**Mus musculus Itgad (Integrin alpha-D)**

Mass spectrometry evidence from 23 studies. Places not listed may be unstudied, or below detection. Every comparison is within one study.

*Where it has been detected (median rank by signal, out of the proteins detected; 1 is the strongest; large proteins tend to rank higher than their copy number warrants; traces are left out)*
splenic red pulp macrophages	rank 240 of 6400 (1 study)
spleen	rank 1100 of 6600 (11 studies, middle half 730 to 1600)
bone marrow	rank 1700 of 7600 (2 studies, 570 to 2800)
alveolar macrophages	rank 2400 of 4000 (1 study)
gonadal white adipocytes	rank 3400 of 7600 (1 study)
calvaria	rank 2700 of 4600 (1 study)
cortical GFP-negative cells	rank 2900 of 4700 (1 study)
CD4+ T cells	rank 3800 of 7200 (2 studies, 3000 to 4700)
femur	rank 3700 of 6200 (1 study)
pelvis	rank 4000 of 6100 (1 study)
forearm bone	rank 4100 of 6400 (1 study)

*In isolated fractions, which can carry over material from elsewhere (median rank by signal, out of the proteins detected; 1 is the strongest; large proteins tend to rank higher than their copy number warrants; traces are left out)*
spleen, integral membranes	rank 64 of 2200 (1 study)

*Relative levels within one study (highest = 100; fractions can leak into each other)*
spleen 100, bone marrow 18, lung 14

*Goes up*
Compound 27 Elovl1 inhibitor (5 days) vs vehicle, in cytoplasmic fraction of bone marrow cells from INR leukemic mice co-cultured with bone marrow endothelial cells: 2× (n=3)
Compound 27 Elovl1 inhibitor (7 days) vs vehicle, in membrane fraction of bone marrow cells from INR leukemic mice co-cultured with bone marrow endothelial cells: 2× (n=3)
Slc6a6 (TauT) knockout vs wild type, in Lin-negative leukemia stem cells sorted from spleens of leukemic mice: 2.3× (n=5)
4 weeks vs 1 week of age, in spleen of C57BL/6J mice: 2× (n=10)

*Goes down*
medium from Atg7 knockout adipocytes vs medium from wild type adipocytes, both on high-fat diet, in medium conditioned for 24 h by gonadal white adipose tissue adipocytes from high-fat-diet-fed mice: 2.2× (n=4)
Marchf1 knockout vs wild type, in splenic dendritic cells of mice: 4× (n=2)

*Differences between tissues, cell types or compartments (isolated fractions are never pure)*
GFP-positive interneurons vs GFP-negative cells, both sham, in Mus musculus: 1.5× higher (n=6)